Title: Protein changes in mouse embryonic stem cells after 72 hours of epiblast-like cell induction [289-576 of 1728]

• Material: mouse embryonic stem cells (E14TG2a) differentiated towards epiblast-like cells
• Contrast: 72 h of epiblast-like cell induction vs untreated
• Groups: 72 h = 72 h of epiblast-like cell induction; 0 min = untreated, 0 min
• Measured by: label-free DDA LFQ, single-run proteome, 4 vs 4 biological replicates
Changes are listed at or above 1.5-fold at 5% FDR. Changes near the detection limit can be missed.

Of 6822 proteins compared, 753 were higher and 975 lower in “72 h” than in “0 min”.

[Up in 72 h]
symbol	protein	fold	consistent replicates
Patj	InaD-like protein	4.7x	4/4
Pphln1	Periphilin-1	4.7x	4/4
Akt3	RAC-gamma serine/threonine-protein kinase	4.6x	3/3
Fzd7	Frizzled-7	4.6x	4/4
Rhox5	Homeobox protein Rhox5	4.6x	4/4
Dhdh	Trans-1,2-dihydrobenzene-1,2-diol dehydrogenase	4.6x	4/4
Lzts2	Leucine zipper putative tumor suppressor 2	4.5x	4/4
Dbf4	Protein DBF4 homolog A	4.5x	4/4
Col18a1	Collagen alpha-1(XVIII) chain	4.3x	4/4
Calcoco1	Calcium-binding and coiled-coil domain-containing protein 1	4.2x	4/4
Slc27a2	Long-chain fatty acid transport protein 2	4.2x	4/4
Rhpn2	Rhophilin-2	4.1x	4/4
Ca2	Carbonic anhydrase 2	3.9x	4/4
Znf687	Zinc finger protein 687	3.9x	4/4
Tnfaip8	Tumor necrosis factor alpha-induced protein 8	3.9x	4/4
Pkp2	Plakophilin-2	3.9x	4/4
Dusp3	Dual specificity protein phosphatase 3	3.9x	4/4
Cep170b	Centrosomal protein of 170 kDa protein B	3.9x	4/4
Vps37b	Vacuolar protein sorting-associated protein 37B	3.9x	4/4
Marcks	Myristoylated alanine-rich C-kinase substrate	3.9x	4/4
Lrp1	Prolow-density lipoprotein receptor-related protein 1	3.8x	4/4
Fsd1	Fibronectin type III and SPRY domain-containing protein 1	3.8x	4/4
Slc1a4	Neutral amino acid transporter A	3.8x	4/4
Zcchc3	Zinc finger CCHC domain-containing protein 3	3.7x	4/4
Isyna1	Inositol-3-phosphate synthase 1	3.7x	4/4
Tceal8	Transcription elongation factor A protein-like 8	3.7x	4/4
Slc4a7	Sodium bicarbonate cotransporter 3	3.6x	4/4
Septin6	Septin-6	3.6x	4/4
Shroom2	Protein Shroom2	3.6x	4/4
Mettl13	eEF1A lysine and N-terminal methyltransferase	3.6x	4/4
Acad10	Acyl-CoA dehydrogenase family member 10	3.6x	4/4
Stk17b	Serine/threonine-protein kinase 17B	3.5x	4/4
Zic3	Zinc finger protein ZIC 3	3.5x	4/4
Glipr2	Golgi-associated plant pathogenesis-related protein 1	3.5x	4/4
Acsl4	Long-chain-fatty-acid--CoA ligase 4	3.5x	4/4
Fem1b	Protein fem-1 homolog B	3.5x	4/4
Qser1	Glutamine and serine-rich protein 1	3.5x	4/4
Slc25a31	ADP/ATP translocase 4	3.5x	4/4
Myh10	Myosin-10	3.5x	4/4
Pls1	Plastin-1	3.5x	4/4
Hmgxb3	HMG box domain containing 3	3.5x	3/3
Rilpl1	RILP-like protein 1	3.4x	4/4
Plcg2	1-phosphatidylinositol 4,5-bisphosphate phosphodiesterase gamma-2	3.4x	4/4
Tbc1d5	TBC1 domain family member 5	3.4x	4/4
Rragd	Ras-related GTP-binding protein D	3.4x	4/4
Plin2	Perilipin-2	3.4x	4/4
Rdh11	Retinol dehydrogenase 11	3.4x	4/4
Tbk1	Serine/threonine-protein kinase TBK1	3.4x	4/4
Eef1akmt1	EEF1A lysine methyltransferase 1	3.4x	4/4
Eras	GTPase ERas	3.4x	4/4
Rex1bd	Required for excision 1-B domain-containing protein	3.4x	4/4
Znrd2	Protein ZNRD2	3.4x	4/4
Fads2	Acyl-CoA 6-desaturase	3.4x	4/4
Dpysl3	Dihydropyrimidinase-related protein 3	3.3x	4/4
Dtd1	D-aminoacyl-tRNA deacylase 1	3.3x	4/4
Mpg	DNA-3-methyladenine glycosylase	3.3x	4/4
Pacsin3	Protein kinase C and casein kinase II substrate protein 3	3.3x	4/4
Znf185	Zinc finger protein 185	3.3x	4/4
Anxa2	Annexin A2	3.2x	4/4
Crip2	Cysteine-rich protein 2	3.2x	4/4
Prepl	Prolyl endopeptidase-like	3.2x	4/4
Arhgdib	Rho GDP-dissociation inhibitor 2	3.2x	4/4
Auts2	Autism susceptibility gene 2 protein homolog	3.1x	4/4
Irgm1	Immunity-related GTPase family M protein 1	3.1x	4/4
Adk	Adenosine kinase	3.1x	4/4
Pard6b	Partitioning defective 6 homolog beta	3.1x	4/4
Hgh1	Protein HGH1 homolog	3.1x	4/4
Nudt14	Uridine diphosphate glucose pyrophosphatase NUDT14	3.1x	4/4
Cd276	CD276 antigen	3.1x	4/4
Arrb2	Beta-arrestin-2	3x	4/4
Mea1	Male-enhanced antigen 1	3x	4/4
Acacb	Acetyl-CoA carboxylase 2	3x	2/2
Znf462	Zinc finger protein 462	3x	4/4
Aldh9a1	4-trimethylaminobutyraldehyde dehydrogenase	3x	4/4
Eno3	Beta-enolase	3x	4/4
Rab3ip	Rab-3A-interacting protein	3x	4/4
Map7d1	MAP7 domain-containing protein 1	3x	4/4
Lad1	Ladinin-1	3x	4/4
Smpdl3b	Acid sphingomyelinase-like phosphodiesterase 3b	2.9x	3/3
Phf6	PHD finger protein 6	2.9x	4/4
Shroom3	Protein Shroom3	2.9x	4/4
Abcc1	Multidrug resistance-associated protein 1	2.8x	4/4
Rpp25l	Ribonuclease P protein subunit p25-like protein	2.8x	4/4
Armcx2	Armadillo repeat-containing X-linked protein 2	2.8x	4/4
Znf532	Zinc finger protein 532	2.8x	4/4
Gldc	Glycine dehydrogenase (decarboxylating), mitochondrial	2.8x	4/4
Magi1	Membrane-associated guanylate kinase, WW and PDZ domain-containing protein 1	2.8x	4/4
Slc7a3	Cationic amino acid transporter 3	2.8x	4/4
Tusc3	Dolichyl-diphosphooligosaccharide--protein glycosyltransferase subunit TUSC3	2.8x	4/4
Stk26	Serine/threonine-protein kinase 26	2.8x	4/4
Rab34	Ras-related protein Rab-34	2.8x	4/4
Mettl4	N(6)-adenine-specific methyltransferase METTL4	2.8x	3/3
Gemin5	Gem-associated protein 5	2.8x	4/4
Bin1	Myc box-dependent-interacting protein 1	2.8x	4/4
Atad1	Outer mitochondrial transmembrane helix translocase	2.8x	4/4
Arpc1a	Actin-related protein 2/3 complex subunit 1A	2.8x	4/4
Galk1	Galactokinase	2.8x	4/4
Jmjd1c	Probable JmjC domain-containing histone demethylation protein 2C	2.7x	4/4
Ldb1	LIM domain-binding protein 1	2.7x	4/4
Ube2e1	Ubiquitin-conjugating enzyme E2 E1	2.7x	4/4
Tia1	Cytotoxic granule associated RNA binding protein TIA1	2.7x	4/4
Ydjc	Carbohydrate deacetylase	2.7x	4/4
Ppard	Peroxisome proliferator-activated receptor delta	2.7x	3/3
Ajuba	LIM domain-containing protein ajuba	2.7x	4/4
Aurkb	Aurora kinase B	2.7x	4/4
Znf609	Zinc finger protein 609	2.7x	4/4
Cdca7l	Cell division cycle-associated 7-like protein	2.7x	4/4
Cdh3	Cadherin-3	2.7x	4/4
Vamp7	Vesicle-associated membrane protein 7	2.6x	4/4
Arid2	AT-rich interactive domain-containing protein 2	2.6x	4/4
Sapcd2	Suppressor APC domain-containing protein 2	2.6x	4/4
Acot1	Acyl-coenzyme A thioesterase 1	2.6x	4/4
Rcbtb2	RCC1 and BTB domain-containing protein 2	2.6x	4/4
Ssbp3	Single-stranded DNA-binding protein 3	2.6x	4/4
Actbl2	Beta-actin-like protein 2	2.6x	4/4
IGHE	Immunoglobulin heavy constant epsilon	2.6x	4/4
Ston2	Stonin-2	2.6x	4/4
Fdps	Farnesyl pyrophosphate synthase	2.6x	4/4
Prmt9	Protein arginine N-methyltransferase 9	2.6x	4/4
Cdh1	Cadherin-1	2.6x	4/4
Wdr73	Integrator complex assembly factor WDR73	2.6x	4/4
Lrrc1	Leucine-rich repeat-containing protein 1	2.6x	3/3
Them6	Protein THEM6	2.6x	4/4
Sh3bgrl	Adapter Sh3bgrl	2.6x	4/4
Stim1	Stromal interaction molecule 1	2.6x	4/4
Pfkm	ATP-dependent 6-phosphofructokinase, muscle type	2.6x	4/4
Carmil1	F-actin-uncapping protein LRRC16A	2.6x	4/4
Pak1	Serine/threonine-protein kinase PAK 1	2.6x	4/4
Abcb6	ATP-binding cassette sub-family B member 6	2.6x	4/4
Dnd1	Dead end protein homolog 1	2.5x	3/3
Phgdh	D-3-phosphoglycerate dehydrogenase	2.5x	4/4
Znf592	Zinc finger protein 592	2.5x	3/3
Ldha	L-lactate dehydrogenase A chain	2.5x	4/4
Hspa4l	Heat shock 70 kDa protein 4L	2.5x	4/4
Pfkl	ATP-dependent 6-phosphofructokinase, liver type	2.5x	4/4
Basp1	Brain acid soluble protein 1	2.5x	4/4
Rras	Ras-related protein R-Ras	2.5x	4/4
Znf423	Zinc finger protein 423	2.5x	4/4
Ptpn13	Tyrosine-protein phosphatase non-receptor type 13	2.5x	4/4
Vamp8	Vesicle-associated membrane protein 8	2.5x	4/4
Crls1	Cardiolipin synthase (CMP-forming)	2.5x	3/3
Txnip	Thioredoxin-interacting protein	2.5x	4/4
Mrrf	Ribosome-recycling factor, mitochondrial	2.5x	4/4
Tax1bp1	Tax1-binding protein 1 homolog	2.5x	4/4

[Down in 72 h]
gene	description	fold	consistent replicates
Mtarc2	Mitochondrial amidoxime reducing component 2	5.4x	4/4
M1ap	Meiosis 1 arrest protein	5.4x	4/4
Mybl2	Myb-related protein B	5.3x	3/3
Gna13	Guanine nucleotide-binding protein subunit alpha-13	5.3x	4/4
Galnt2	Polypeptide N-acetylgalactosaminyltransferase 2	5.3x	4/4
Ass1	Argininosuccinate synthase	5.3x	4/4
Dglucy	D-glutamate cyclase, mitochondrial	5.2x	4/4
Ttc28	Tetratricopeptide repeat protein 28	5.2x	3/3
Hk1	Hexokinase-1	5.2x	4/4
Mtbp	Mdm2-binding protein	5.2x	4/4
Acsf2	Medium-chain acyl-CoA ligase ACSF2, mitochondrial	5.1x	4/4
Dlg5	Disks large homolog 5	5.1x	4/4
Zbtb44	Zinc finger and BTB domain-containing protein 44	5.1x	2/2
Ostf1	Osteoclast-stimulating factor 1	5.1x	4/4
Mov10	Putative helicase MOV-10	5x	4/4
Fblim1	Filamin-binding LIM protein 1	5x	4/4
Gss	Glutathione synthetase	4.9x	4/4
Nt5dc3	5'-nucleotidase domain-containing protein 3	4.9x	3/3
Mgmt	Methylated-DNA--protein-cysteine methyltransferase	4.9x	4/4
Tuba3a	Tubulin alpha-3 chain	4.8x	4/4
Ebp	3-beta-hydroxysteroid-Delta(8),Delta(7)-isomerase	4.8x	4/4
Jade1	Protein Jade-1	4.8x	4/4
Brwd1	Bromodomain and WD repeat-containing protein 1	4.7x	4/4
Tanc1	Protein TANC1	4.7x	4/4
Nagk	N-acetyl-D-glucosamine kinase	4.6x	4/4
Hexb	Beta-hexosaminidase subunit beta	4.6x	4/4
Pgm2	Phosphopentomutase	4.5x	4/4
Pfkp	ATP-dependent 6-phosphofructokinase, platelet type	4.5x	4/4
Sgo2a	Shugoshin 2A	4.5x	4/4
Gm2a	Ganglioside GM2 activator	4.5x	4/4
Itpr3	Inositol 1,4,5-trisphosphate-gated calcium channel ITPR3	4.5x	4/4
Bcl2l14	Apoptosis facilitator Bcl-2-like protein 14	4.5x	4/4
Cd81	CD81 antigen	4.5x	4/4
Cep55	Centrosomal protein of 55 kDa	4.5x	4/4
Hebp1	Heme-binding protein 1	4.5x	4/4
Crtap	Cartilage-associated protein	4.5x	4/4
Nhsl3	NHS-like protein 3	4.4x	4/4
Dock6	Dedicator of cytokinesis protein 6	4.4x	4/4
Rreb1	Ras-responsive element-binding protein 1	4.4x	4/4
Plekhf1	Pleckstrin homology domain-containing family F member 1	4.3x	4/4
Map2k6	Dual specificity mitogen-activated protein kinase kinase 6	4.3x	3/3
Amacr	Alpha-methylacyl-CoA racemase	4.3x	2/2
Chchd10	Coiled-coil-helix-coiled-coil-helix domain containing 10	4.3x	4/4
Itpka	Inositol-trisphosphate 3-kinase A	4.3x	2/2
Ctsa	Lysosomal protective protein	4.2x	4/4
Fryl	FRY like transcription coactivator	4.2x	4/4
Alyreffm17	Aly/REF export factor family member 11	4.2x	4/4
1700013H16Rik	RIKEN cDNA 1700013H16 gene	4.2x	2/2
Hmces	Abasic site processing protein HMCES	4.1x	4/4
Sorl1	Sortilin-related receptor	4x	4/4
Zfp998	Zinc finger protein 998	4x	4/4
Sun2	SUN domain-containing protein 2	4x	4/4
Baiap2	BAR/IMD domain-containing adapter protein 2	4x	4/4
Scml2	Scm polycomb group protein like 2	4x	3/3
Rcn1	Reticulocalbin-1	4x	4/4
Yes1	Tyrosine-protein kinase Yes	4x	4/4
Fkbp15	FK506-binding protein 15	3.9x	4/4
Ech1	Delta(3,5)-Delta(2,4)-dienoyl-CoA isomerase, mitochondrial	3.9x	4/4
Kdm1b	Lysine-specific histone demethylase 1B	3.9x	4/4
Kdm3a	Lysine-specific demethylase 3A	3.9x	4/4
Zbtb10	Zinc finger and BTB domain containing 10	3.9x	3/3
Septin1	Septin-1	3.9x	4/4
Akt2	RAC-beta serine/threonine-protein kinase	3.9x	4/4
Lima1	LIM domain and actin-binding protein 1	3.8x	4/4
Ptdss1	Phosphatidylserine synthase 1	3.8x	4/4
Ddah1	N(G),N(G)-dimethylarginine dimethylaminohydrolase 1	3.8x	4/4
Esyt1	Extended synaptotagmin-1	3.8x	4/4
Ticrr	Treslin	3.8x	4/4
Dok1	Docking protein 1	3.7x	3/3
Slc7a1	High affinity cationic amino acid transporter 1	3.7x	4/4
Terf2ip	Telomeric repeat-binding factor 2-interacting protein 1	3.7x	4/4
Sox2	Transcription factor SOX-2	3.7x	4/4
Lap3	Cytosol aminopeptidase	3.7x	4/4
Alg13	UDP-N-acetylglucosamine transferase subunit ALG13	3.7x	4/4
Tbc1d13	TBC1 domain family member 13	3.7x	4/4
Znf142	Zinc finger protein 142	3.7x	4/4
Bicral	BRD4-interacting chromatin-remodeling complex-associated protein-like	3.6x	2/2
Gaa	Lysosomal alpha-glucosidase	3.6x	4/4
Cisd3	CDGSH iron-sulfur domain-containing protein 3, mitochondrial	3.6x	4/4
Brd9	Bromodomain-containing protein 9	3.6x	4/4
Chmp4c	Charged multivesicular body protein 4c	3.6x	3/3
Gla	Alpha-galactosidase A	3.6x	4/4
Ctsb	Cathepsin B	3.6x	4/4
Naga	Alpha-N-acetylgalactosaminidase	3.5x	3/3
Mcam	Cell surface glycoprotein MUC18	3.5x	4/4
S100a11	Protein S100-A11	3.5x	4/4
Kank2	KN motif and ankyrin repeat domain-containing protein 2	3.5x	4/4
Diaph3	Protein diaphanous homolog 3	3.5x	4/4
Psap	Prosaposin	3.5x	4/4
Nlrc4	NLR family CARD domain-containing protein 4	3.5x	3/3
Lire1	LINE-1 retrotransposable element ORF1 protein	3.5x	4/4
Ggt1	Glutathione hydrolase 1 proenzyme	3.5x	2/2
Necap2	Adaptin ear-binding coat-associated protein 2	3.5x	4/4
Eif2ak2	Interferon-induced, double-stranded RNA-activated protein kinase	3.5x	4/4
Pdp2	[Pyruvate dehydrogenase [acetyl-transferring]]-phosphatase 2, mitochondrial	3.4x	3/3
Rpp25	Ribonuclease P protein subunit p25	3.4x	4/4
Ppic	Peptidyl-prolyl cis-trans isomerase C	3.4x	4/4
Idh2	Isocitrate dehydrogenase [NADP], mitochondrial	3.4x	4/4
Llgl2	LLGL scribble cell polarity complex component 2	3.4x	4/4
Tpp1	Tripeptidyl-peptidase 1	3.4x	4/4
Acadm	Medium-chain specific acyl-CoA dehydrogenase, mitochondrial	3.4x	4/4
Lgals3	Galectin-3	3.3x	3/3
Mras	Ras-related protein M-Ras	3.3x	2/2
Csad	Cysteine sulfinic acid decarboxylase	3.3x	4/4
Tnip1	TNFAIP3-interacting protein 1	3.3x	4/4
Tubb2a	Tubulin beta-2A chain	3.3x	4/4
Gm10324		3.3x	4/4
Acsl1	Long-chain-fatty-acid--CoA ligase 1	3.3x	4/4
Ptgfrn	Prostaglandin F2 receptor negative regulator	3.3x	4/4
Otud6a	OTU domain-containing protein 6A	3.3x	4/4
Rnf181	E3 ubiquitin-protein ligase RNF181	3.2x	4/4
Zfp936	Zinc finger protein 936	3.2x	2/2
Tmppe	Transmembrane protein with metallophosphoesterase domain	3.2x	4/4
Dsp	Desmoplakin	3.2x	4/4
Ca13	Carbonic anhydrase 13	3.2x	2/2
Plekhg5	Pleckstrin homology domain-containing family G member 5	3.2x	4/4
Lxn	Latexin	3.2x	4/4
Dppa5a	Developmental pluripotency-associated protein 5A	3.2x	4/4
Slc12a7	Solute carrier family 12 member 7	3.2x	4/4
Lmna	Prelamin-A/C	3.2x	4/4
Cdc25a	M-phase inducer phosphatase 1	3.2x	3/3
Pgpep1	Pyroglutamyl-peptidase 1	3.2x	4/4
Ppt1	Palmitoyl-protein thioesterase 1	3.1x	4/4
Erlin1	Erlin-1	3.1x	2/2
Oas1a	2'-5'-oligoadenylate synthase 1A	3.1x	3/3
Zfp640		3.1x	3/3
Usp37	Ubiquitin carboxyl-terminal hydrolase 37	3.1x	4/4
Hscb	Iron-sulfur cluster co-chaperone protein HscB	3.1x	4/4
Ggh	Gamma-glutamyl hydrolase	3.1x	4/4
Mindy1	Ubiquitin carboxyl-terminal hydrolase MINDY-1	3.1x	3/3
Anxa5	Annexin A5	3.1x	4/4
Zfp975	Predicted gene, EG434179	3.1x	4/4
Atp1b1	Sodium/potassium-transporting ATPase subunit beta-1	3.1x	4/4
Acot9	Acyl-coenzyme A thioesterase 9, mitochondrial	3.1x	4/4
Zfp600	Zinc finger protein 600	3.1x	4/4
Add3	Gamma-adducin	3x	4/4
Acp6	Lysophosphatidic acid phosphatase type 6	3x	4/4
Glrx	Glutaredoxin-1	3x	4/4
Fam110b	Protein FAM110B	3x	2/2
Myo6	Unconventional myosin-VI	3x	4/4
Zfp977	Zinc finger protein 977	3x	3/3
Agk	Acylglycerol kinase, mitochondrial	3x	4/4
Tradd	Tumor necrosis factor receptor type 1-associated DEATH domain protein	3x	3/3
Itpk1	Inositol-tetrakisphosphate 1-kinase	3x	4/4